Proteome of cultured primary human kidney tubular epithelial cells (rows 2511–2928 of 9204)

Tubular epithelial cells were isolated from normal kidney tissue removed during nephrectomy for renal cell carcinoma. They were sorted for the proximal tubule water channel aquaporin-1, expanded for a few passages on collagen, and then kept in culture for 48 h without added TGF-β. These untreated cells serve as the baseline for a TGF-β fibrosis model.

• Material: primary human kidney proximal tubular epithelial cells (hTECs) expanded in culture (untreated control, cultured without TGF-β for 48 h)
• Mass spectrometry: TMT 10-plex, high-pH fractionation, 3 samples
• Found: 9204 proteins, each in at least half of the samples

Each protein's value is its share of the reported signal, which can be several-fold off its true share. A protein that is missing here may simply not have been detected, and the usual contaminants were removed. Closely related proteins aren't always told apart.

Gene,Protein,Abundance (ppm)
TMX2,Thioredoxin-related transmembrane protein 2,89
VPS36,Vacuolar protein-sorting-associated protein 36,89
BABAM1,BRISC and BRCA1-A complex member 1,89
WDR36,WD repeat-containing protein 36,89
FAM162A,Protein FAM162A,89
LYPLA1,Acyl-protein thioesterase 1,89
SMG8,Nonsense-mediated mRNA decay factor SMG8,88
ZNF326,DBIRD complex subunit ZNF326,88
GAR1,H/ACA ribonucleoprotein complex subunit 1,88
GTF2E2,Transcription initiation factor IIE subunit beta,88
PDLIM2,PDZ and LIM domain protein 2,88
SCAF8,SR-related and CTD-associated factor 8,88
LSM14A,Protein LSM14 homolog A,88
SEC14L2,SEC14-like protein 2,88
STRN3,Striatin-3,88
CISD2,CDGSH iron-sulfur domain-containing protein 2,88
RBP1,Retinol-binding protein 1,88
AARS2,"Alanine--tRNA ligase, mitochondrial",88
ASS1,Argininosuccinate synthase,88
STK4,Serine/threonine-protein kinase 4,88
LIN7C,Protein lin-7 homolog C,88
NIP7,60S ribosome subunit biogenesis protein NIP7 homolog,88
TEP1,Telomerase protein component 1,88
PPP4R3A,Serine/threonine-protein phosphatase 4 regulatory subunit 3A,88
CHMP2B,Charged multivesicular body protein 2b,88
AKAP8L,A-kinase anchor protein 8-like,87
CHAMP1,Chromosome alignment-maintaining phosphoprotein 1,87
DARS2,"Aspartate--tRNA ligase, mitochondrial",87
CEP170B,Centrosomal protein of 170 kDa protein B,87
FKBP8,Peptidyl-prolyl cis-trans isomerase FKBP8,87
NLRP2,"NACHT, LRR and PYD domains-containing protein 2",87
PSMB8,Proteasome subunit beta type-8,87
NHS,Actin remodeling regulator NHS,87
DDX41,Probable ATP-dependent RNA helicase DDX41,87
SPR,Sepiapterin reductase,87
SNX27,Sorting nexin-27,87
ENO3,Beta-enolase,87
FAM120B,Constitutive coactivator of peroxisome proliferator-activated receptor gamma,87
AFAP1L2,Actin filament-associated protein 1-like 2,87
WIPF2,WAS/WASL-interacting protein family member 2,87
PACSIN3,Protein kinase C and casein kinase substrate in neurons protein 3,87
HIP1,Huntingtin-interacting protein 1,87
PSMF1,Proteasome inhibitor PI31 subunit,87
BAIAP2,BAR/IMD domain-containing adapter protein 2,87
GPX8,Probable glutathione peroxidase 8,87
SERPINB9,Serpin B9,87
FRMD6,FERM domain-containing protein 6,87
CCDC86,Coiled-coil domain-containing protein 86,87
ABHD14B,Putative protein-lysine deacylase ABHD14B,86
ELAC2,Zinc phosphodiesterase ELAC protein 2,86
RAVER1,Ribonucleoprotein PTB-binding 1,86
QNG1,Queuosine 5'-phosphate N-glycosylase/hydrolase,86
PPM1B,Protein phosphatase 1B,86
ARMCX1,Armadillo repeat-containing X-linked protein 1,86
NFXL1,NF-X1-type zinc finger protein NFXL1,86
ANKS1A,Ankyrin repeat and SAM domain-containing protein 1A,86
PLAU,Urokinase-type plasminogen activator,86
NT5DC1,5'-nucleotidase domain-containing protein 1,86
CCZ1B,Vacuolar fusion protein CCZ1 homolog B,86
COG8,Conserved oligomeric Golgi complex subunit 8,86
WDR26,WD repeat-containing protein 26,86
SOAT1,Sterol O-acyltransferase 1,86
PIK3R4,Phosphoinositide 3-kinase regulatory subunit 4,86
MRPL38,Large ribosomal subunit protein mL38,86
P3H4,Endoplasmic reticulum protein SC65,86
PWP1,Periodic tryptophan protein 1 homolog,86
PAK1IP1,p21-activated protein kinase-interacting protein 1,86
NCDN,Neurochondrin,86
SCYL2,SCY1-like protein 2,86
ARAF,Serine/threonine-protein kinase A-Raf,86
ATG16L1,Autophagy-related protein 16-1,86
RRP1,Ribosomal RNA processing protein 1 homolog A,85
PDHX,"Pyruvate dehydrogenase protein X component, mitochondrial",85
SLC25A20,Mitochondrial carnitine/acylcarnitine carrier protein,85
ERGIC3,Endoplasmic reticulum-Golgi intermediate compartment protein 3,85
TKFC,Triokinase/FMN cyclase,85
CCDC9B,Coiled-coil domain-containing protein 9B,85
ALG5,Dolichyl-phosphate beta-glucosyltransferase,85
VPS39,Vam6/Vps39-like protein,85
MAPRE2,Microtubule-associated protein RP/EB family member 2,85
DHRS7B,Dehydrogenase/reductase SDR family member 7B,85
RABGEF1,Rab5 GDP/GTP exchange factor,85
NXN,Nucleoredoxin,85
OTUD4,OTU domain-containing protein 4,85
ZPR1,Zinc finger protein ZPR1,85
PDZD8,PDZ domain-containing protein 8,85
ATP5PF,"ATP synthase peripheral stalk subunit F6, mitochondrial",85
PLCD1,"1-phosphatidylinositol 4,5-bisphosphate phosphodiesterase delta-1",85
HMOX1,Heme oxygenase 1,85
PWP2,Periodic tryptophan protein 2 homolog,85
DOCK6,Dedicator of cytokinesis protein 6,84
MAP2K3,Dual specificity mitogen-activated protein kinase kinase 3,84
TPP1,Tripeptidyl-peptidase 1,84
NHLRC2,NHL repeat-containing protein 2,84
PPP1CB,Serine/threonine-protein phosphatase PP1-beta catalytic subunit,84
NEK1,Serine/threonine-protein kinase Nek1,84
SLC12A2,Solute carrier family 12 member 2,84
MXRA8,Matrix remodeling-associated protein 8,84
PRKRA,Interferon-inducible double-stranded RNA-dependent protein kinase activator A,84
STUB1,E3 ubiquitin-protein ligase CHIP,84
RDH11,Retinol dehydrogenase 11,84
MAN2B2,Epididymis-specific alpha-mannosidase,84
IFIT1,Antiviral innate immune response effector IFIT1,84
POLDIP2,Polymerase delta-interacting protein 2,84
PANK4,4'-phosphopantetheine phosphatase,84
TMEM106B,Transmembrane protein 106B,84
SIN3A,Paired amphipathic helix protein Sin3a,84
GLMN,Glomulin,84
RANBP3,Ran-binding protein 3,84
H1-0,Histone H1.0,84
CASP6,Caspase-6,84
DLC1,Rho GTPase-activating protein 7,84
TGFBRAP1,Transforming growth factor-beta receptor-associated protein 1,84
SCAMP4,Secretory carrier-associated membrane protein 4,84
DDAH2,Putative hydrolase DDAH2,84
TCAF1,TRPM8 channel-associated factor 1,83
DNAJA3,"DnaJ homolog subfamily A member 3, mitochondrial",83
ACBD5,Acyl-CoA-binding domain-containing protein 5,83
PCYT2,Ethanolamine-phosphate cytidylyltransferase,83
CEP250,Centrosome-associated protein CEP250,83
SRGAP2,SLIT-ROBO Rho GTPase-activating protein 2,83
DDX10,Probable ATP-dependent RNA helicase DDX10,83
OPLAH,5-oxoprolinase,83
CPS1,"Carbamoyl-phosphate synthase [ammonia], mitochondrial",83
USP4,Ubiquitin carboxyl-terminal hydrolase 4,83
GULP1,PTB domain-containing engulfment adapter protein 1,83
SEC24B,Protein transport protein Sec24B,83
SURF6,Surfeit locus protein 6,83
DHX16,Pre-mRNA-splicing factor ATP-dependent RNA helicase DHX16,83
RAB11FIP1,Rab11 family-interacting protein 1,83
PPP6C,Serine/threonine-protein phosphatase 6 catalytic subunit,83
MRPS35,Small ribosomal subunit protein mS35,83
PPP1R10,Serine/threonine-protein phosphatase 1 regulatory subunit 10,83
IFITM3,Interferon-induced transmembrane protein 3,83
TACC1,Transforming acidic coiled-coil-containing protein 1,83
MED12,Mediator of RNA polymerase II transcription subunit 12,83
ACOT1,Acyl-coenzyme A thioesterase 1,83
SEMA3C,Semaphorin-3C,83
PLXND1,Plexin-D1,83
SNX4,Sorting nexin-4,83
UBE2H,Ubiquitin-conjugating enzyme E2 H,83
TECR,Very-long-chain enoyl-CoA reductase,82
RUFY2,RUN and FYVE domain-containing protein 2,82
UBE2D2,Ubiquitin-conjugating enzyme E2 D2,82
STK11IP,Serine/threonine-protein kinase 11-interacting protein,82
ALDH6A1,"Methylmalonate-semialdehyde/malonate-semialdehyde dehydrogenase [acylating], mitochondrial",82
RPTOR,Regulatory-associated protein of mTOR,82
MFGE8,Lactadherin,82
CNBP,CCHC-type zinc finger nucleic acid binding protein,82
TTC19,"Tetratricopeptide repeat protein 19, mitochondrial",82
XRCC1,DNA repair protein XRCC1,82
CDK13,Cyclin-dependent kinase 13,82
QKI,KH domain-containing RNA-binding protein QKI,82
KIF21A,Kinesin-like protein KIF21A,82
VPS33A,Vacuolar protein sorting-associated protein 33A,82
IDH3G,"Isocitrate dehydrogenase [NAD] subunit gamma, mitochondrial",82
DDT,D-dopachrome decarboxylase,82
RBM34,RNA-binding protein 34,82
AASDHPPT,L-aminoadipate-semialdehyde dehydrogenase-phosphopantetheinyl transferase,82
CDC27,"Cell division cycle 27, isoform CRA_c",82
SORBS3,Vinexin,82
CZIB,CXXC motif containing zinc binding protein,82
GEMIN4,Gem-associated protein 4,82
ZC3H13,Zinc finger CCCH domain-containing protein 13,82
ABLIM3,Actin-binding LIM protein 3,82
VPS51,Vacuolar protein sorting-associated protein 51 homolog,82
SLC16A1,Monocarboxylate transporter 1,81
WDR18,WD repeat-containing protein 18,81
BYSL,Bystin,81
LPIN1,Phosphatidate phosphatase LPIN1,81
RRP8,Ribosomal RNA-processing protein 8,81
MT2A,Metallothionein-2,81
GALK1,Galactokinase,81
EIF2D,Eukaryotic translation initiation factor 2D,81
TIMM50,Mitochondrial import inner membrane translocase subunit TIM50,81
CNOT3,CCR4-NOT transcription complex subunit 3,81
SUMO2,Small ubiquitin-related modifier 2,81
ATG2B,Autophagy-related protein 2 homolog B,81
LRSAM1,E3 ubiquitin-protein ligase LRSAM1,81
GYG1,Glycogenin-1,81
ACOX3,Peroxisomal acyl-coenzyme A oxidase 3,81
BRK1,Protein BRICK1,81
SEC61B,Protein transport protein Sec61 subunit beta,81
PRKCI,Protein kinase C iota type,81
MTIF2,"Translation initiation factor IF-2, mitochondrial",81
YY1,Transcriptional repressor protein YY1,81
SLC12A7,Solute carrier family 12 member 7,81
IMPDH1,Inosine-5'-monophosphate dehydrogenase 1,81
ABL1,Tyrosine-protein kinase ABL1,81
CTPS2,CTP synthase 2,81
CSNK2B,Casein kinase II subunit beta,81
ARAP1,"Arf-GAP with Rho-GAP domain, ANK repeat and PH domain-containing protein 1",81
PC,"Pyruvate carboxylase, mitochondrial",81
RHOT2,Mitochondrial Rho GTPase 2,80
UBXN4,UBX domain-containing protein 4,80
ADAMTS1,A disintegrin and metalloproteinase with thrombospondin motifs 1,80
KLC4,Kinesin light chain 4,80
MINPP1,Multiple inositol polyphosphate phosphatase 1,80
EIF2B1,Translation initiation factor eIF2B subunit alpha,80
AGPAT3,1-acyl-sn-glycerol-3-phosphate acyltransferase gamma,80
OS9,Protein OS-9,80
NIF3L1,NIF3-like protein 1,80
KIRREL1,Kin of IRRE-like protein 1,80
SIPA1L3,Signal-induced proliferation-associated 1-like protein 3,80
POLDIP3,Polymerase delta-interacting protein 3,80
HSPB8,Heat shock protein beta-8,80
RIOK3,Serine/threonine-protein kinase RIO3,80
CCDC186,Coiled-coil domain-containing protein 186,80
HMGA2,High mobility group protein HMGI-C,80
PDE4DIP,Myomegalin,80
UTP25,U3 small nucleolar RNA-associated protein 25 homolog,80
DCUN1D1,DCN1-like protein 1,80
GDA,Guanine deaminase,80
MCM4,DNA replication licensing factor MCM4,80
UBQLN1,Ubiquilin-1,79
TANC2,Protein TANC2,79
NXF1,Nuclear RNA export factor 1,79
ZFYVE1,Zinc finger FYVE domain-containing protein 1,79
LEMD3,Inner nuclear membrane protein Man1,79
SIPA1L1,Signal-induced proliferation-associated 1-like protein 1,79
SIAE,Sialate O-acetylesterase,79
ACAA1,"3-ketoacyl-CoA thiolase, peroxisomal",79
RABL6,Rab-like protein 6,79
ANK3,Ankyrin-3,79
NFS1,Cysteine desulfurase,79
MVD,Diphosphomevalonate decarboxylase,79
CLCC1,Chloride channel CLIC-like protein 1,79
TSC1,Hamartin,79
POFUT1,GDP-fucose protein O-fucosyltransferase 1,79
RPF2,Ribosome production factor 2 homolog,79
TRIM16,Tripartite motif-containing protein 16,79
TCF25,Ribosome quality control complex subunit TCF25,79
SRBD1,S1 RNA-binding domain-containing protein 1,79
RPS4Y1,"Small ribosomal subunit protein eS4, Y isoform 1",79
PAF1,RNA polymerase II-associated factor 1 homolog,79
GOLGA1,Golgin subfamily A member 1,79
NOL11,Nucleolar protein 11,79
PAPOLA,Poly(A) polymerase alpha,79
DAD1,Dolichyl-diphosphooligosaccharide--protein glycosyltransferase subunit DAD1,79
TPMT,Thiopurine S-methyltransferase,79
FAM98B,Protein FAM98B,79
FKBP2,Peptidyl-prolyl cis-trans isomerase FKBP2,79
WLS,Protein wntless homolog,78
MAP2K4,Dual specificity mitogen-activated protein kinase kinase 4,78
GIT2,ARF GTPase-activating protein GIT2,78
SEMA7A,Semaphorin-7A,78
DFFA,DNA fragmentation factor subunit alpha,78
RBBP4,Histone-binding protein RBBP4,78
SORT1,Sortilin,78
UTP6,U3 small nucleolar RNA-associated protein 6 homolog,78
MAGT1,Dolichyl-diphosphooligosaccharide--protein glycosyltransferase subunit MAGT1,78
WDR46,WD repeat-containing protein 46,78
MPHOSPH10,U3 small nucleolar ribonucleoprotein protein MPP10,78
PSMB6,Proteasome subunit beta type-6,78
SNRPD3,Small nuclear ribonucleoprotein Sm D3,78
CGN,Cingulin,78
THOC5,THO complex subunit 5,78
COX5B,"Cytochrome c oxidase subunit 5B, mitochondrial",78
HDAC1,Histone deacetylase 1,78
CHD1,Chromodomain-helicase-DNA-binding protein 1,78
RDH14,Retinol dehydrogenase 14,78
UBFD1,Ubiquitin domain-containing protein UBFD1,78
TRAPPC12,Trafficking protein particle complex subunit 12,78
PCNP,PEST proteolytic signal-containing nuclear protein,78
DIAPH3,Protein diaphanous homolog 3,78
TBL1XR1,F-box-like/WD repeat-containing protein TBL1XR1,78
ARMC6,Armadillo repeat-containing protein 6,78
EFHD1,EF-hand domain-containing protein D1,78
KPNA1,Importin subunit alpha-5,78
ABRAXAS2,BRISC complex subunit Abraxas 2,78
PUS1,tRNA pseudouridine synthase,78
NDST1,Bifunctional heparan sulfate N-deacetylase/N-sulfotransferase 1,78
CLPP,"ATP-dependent Clp protease proteolytic subunit, mitochondrial",78
IGFBP3,Insulin-like growth factor-binding protein 3,78
LLGL1,Lethal(2) giant larvae protein homolog 1,78
CNTNAP1,Contactin-associated protein 1,78
MRPS23,Small ribosomal subunit protein mS23,78
CRYZL1,Quinone oxidoreductase-like protein 1,77
GTPBP10,GTP-binding protein 10,77
COA3,"Cytochrome c oxidase assembly factor 3 homolog, mitochondrial",77
GM2A,Ganglioside GM2 activator,77
HECTD3,E3 ubiquitin-protein ligase HECTD3,77
ISYNA1,Inositol-3-phosphate synthase 1,77
GATAD2A,Transcriptional repressor p66-alpha,77
NDUFAB1,"Acyl carrier protein, mitochondrial",77
ARL3,ADP-ribosylation factor-like protein 3,77
MARK3,MAP/microtubule affinity-regulating kinase 3,77
TOLLIP,Toll-interacting protein,77
MIB1,E3 ubiquitin-protein ligase MIB1,77
DDX20,Probable ATP-dependent RNA helicase DDX20,77
TMEM30A,Cell cycle control protein 50A,77
F5H5P2,2-oxoisovalerate dehydrogenase subunit alpha,77
MAN1B1,"Endoplasmic reticulum mannosyl-oligosaccharide 1,2-alpha-mannosidase",77
SULF1,Extracellular sulfatase Sulf-1,77
RBMS1,"RNA-binding motif, single-stranded-interacting protein 1",77
AKAP11,A-kinase anchor protein 11,77
PIK3R2,Phosphatidylinositol 3-kinase regulatory subunit beta,77
MAGED1,Melanoma-associated antigen D1,77
FNBP1,Formin-binding protein 1,77
SUCLG1,"Succinate--CoA ligase [ADP/GDP-forming] subunit alpha, mitochondrial",77
LAMTOR1,Ragulator complex protein LAMTOR1,77
RALGAPB,Ral GTPase-activating protein subunit beta,77
NOC4L,Nucleolar complex protein 4 homolog,77
ATOX1,Copper transport protein ATOX1,77
POLR1B,DNA-directed RNA polymerase I subunit RPA2,76
ATP5J2-PTCD1,Protein ATP5J2-PTCD1,76
LAS1L,Ribosomal biogenesis protein LAS1L,76
PPIG,Peptidyl-prolyl cis-trans isomerase G,76
MXRA7,Matrix-remodeling-associated protein 7,76
MCFD2,Multiple coagulation factor deficiency protein 2,76
USP54,Ubiquitin carboxyl-terminal hydrolase 54,76
RAB3B,Ras-related protein Rab-3B,76
TAP1,Antigen peptide transporter 1,76
TXNDC9,Thioredoxin domain-containing protein 9,76
PPAT,Amidophosphoribosyltransferase,76
RAB21,Ras-related protein Rab-21,76
RAB5B,Ras-related protein Rab-5B,76
FBXL20,F-box/LRR-repeat protein 20,76
TRIP6,Thyroid receptor-interacting protein 6,76
PRPSAP2,Phosphoribosyl pyrophosphate synthase-associated protein 2,76
SARS2,"Serine--tRNA ligase, mitochondrial",76
ICAM1,Intercellular adhesion molecule 1,76
RBMXL1,"RNA binding motif protein, X-linked-like-1",76
SRSF6,Serine/arginine-rich splicing factor 6,76
AXL,Tyrosine-protein kinase receptor UFO,76
MAP3K4,Mitogen-activated protein kinase kinase kinase 4,76
UBXN6,UBX domain-containing protein 6,76
DDX60,Probable ATP-dependent RNA helicase DDX60,76
MTA1,Metastasis-associated protein MTA1,76
SSH3,Protein phosphatase Slingshot homolog 3,76
MRPL45,"39S ribosomal protein L45, mitochondrial",76
MECP2,Methyl-CpG-binding protein 2,75
ABCA1,Phospholipid-transporting ATPase ABCA1,75
PRXL2A,Peroxiredoxin-like 2A,75
RBM8A,RNA-binding protein 8A,75
NHSL3,NHS-like protein 3,75
LAMTOR3,Ragulator complex protein LAMTOR3,75
FAM91A1,Protein FAM91A1,75
BPNT2,"Golgi-resident adenosine 3',5'-bisphosphate 3'-phosphatase",75
NADK2,"NAD kinase 2, mitochondrial",75
NENF,Neudesin,75
NT5DC3,5'-nucleotidase domain-containing protein 3,75
AFAP1,Actin filament-associated protein 1,75
TRAPPC9,Trafficking protein particle complex subunit 9,75
PHF5A,PHD finger-like domain-containing protein 5A,75
PLPBP,Pyridoxal phosphate homeostasis protein,75
DHX8,ATP-dependent RNA helicase DHX8,75
PARN,Poly(A)-specific ribonuclease PARN,75
NAXE,NAD(P)H-hydrate epimerase,75
MECR,"Enoyl-[acyl-carrier-protein] reductase, mitochondrial",75
DTD1,D-aminoacyl-tRNA deacylase 1,75
RPS26,Small ribosomal subunit protein eS26,75
MRPS2,Small ribosomal subunit protein uS2m,75
DAB2IP,Disabled homolog 2-interacting protein,75
SLC15A4,Solute carrier family 15 member 4,75
NCOR1,Nuclear receptor corepressor 1,75
GNB2,Guanine nucleotide-binding protein G(I)/G(S)/G(T) subunit beta-2,75
SYPL1,Synaptophysin-like protein 1,75
MSH3,DNA mismatch repair protein Msh3,75
SIRPA,Tyrosine-protein phosphatase non-receptor type substrate 1,75
RAD21,Double-strand-break repair protein rad21 homolog,75
TOMM5,Mitochondrial import receptor subunit TOM5 homolog,75
DNAJC9,DnaJ homolog subfamily C member 9,75
SOS1,Son of sevenless homolog 1,75
POLR3A,DNA-directed RNA polymerase III subunit RPC1,74
CPSF3,Cleavage and polyadenylation specificity factor subunit 3,74
RBM3,RNA-binding protein 3,74
ZNF622,Cytoplasmic 60S subunit biogenesis factor ZNF622,74
CLCN7,H(+)/Cl(-) exchange transporter 7,74
RHOG,Rho-related GTP-binding protein RhoG,74
HIBADH,"3-hydroxyisobutyrate dehydrogenase, mitochondrial",74
IFIT3,Interferon-induced protein with tetratricopeptide repeats 3,74
CHMP2A,Charged multivesicular body protein 2a,74
PIP4K2A,Phosphatidylinositol 5-phosphate 4-kinase type-2 alpha,74
MTCH1,Mitochondrial carrier homolog 1,74
SEPTIN10,Septin-10,74
NUMB,Protein numb homolog,74
SQSTM1,Sequestosome-1,74
PFKFB2,"6-phosphofructo-2-kinase/fructose-2,6-bisphosphatase 2",74
DHCR24,Delta(24)-sterol reductase,74
SNRNP40,U5 small nuclear ribonucleoprotein 40 kDa protein,74
VAMP7,Vesicle-associated membrane protein 7,74
CROCC,Rootletin,74
CHMP3,Charged multivesicular body protein 3,74
SYNPO2,Synaptopodin-2,74
STBD1,Starch-binding domain-containing protein 1,74
SLC39A7,Zinc transporter SLC39A7,74
GLYR1,Cytokine-like nuclear factor N-PAC,74
GSTM1,Glutathione S-transferase Mu 1,74
EMILIN1,EMILIN-1,74
CHMP1B,Charged multivesicular body protein 1b,74
POGLUT1,Protein O-glucosyltransferase 1,74
UAP1L1,UDP-N-acetylhexosamine pyrophosphorylase-like protein 1,74
FN3KRP,Ketosamine-3-kinase,73
CPVL,Probable serine carboxypeptidase CPVL,73
A0A096LP75,Uncharacterized protein,73
CDK5,Cyclin-dependent kinase 5,73
GNAQ,Guanine nucleotide-binding protein G(q) subunit alpha,73
GTF3C5,General transcription factor 3C polypeptide 5,73
TIMMDC1,"Complex I assembly factor TIMMDC1, mitochondrial",73
IMPA1,Inositol monophosphatase 1,73
CRAT,Carnitine O-acetyltransferase,73
TRAPPC10,Trafficking protein particle complex subunit 10,73
EIF2B3,Translation initiation factor eIF2B subunit gamma,73
MRPL47,Large ribosomal subunit protein uL29m,73
NDUFV2,"NADH dehydrogenase [ubiquinone] flavoprotein 2, mitochondrial",73
PURA,Transcriptional activator protein Pur-alpha,73
LYPLAL1,Lysophospholipase-like protein 1,73
SPG21,Maspardin,73
EMC2,ER membrane protein complex subunit 2,73
LRCH3,DISP complex protein LRCH3,73
MICALL2,MICAL-like protein 2,73
OGFOD1,Prolyl 3-hydroxylase OGFOD1,73
APBB2,Amyloid beta precursor protein binding family B member 2,73
TXN2,"Thioredoxin, mitochondrial",73
ARSB,Arylsulfatase B,73
FCHO2,F-BAR domain only protein 2,73
XRCC4,DNA repair protein XRCC4,72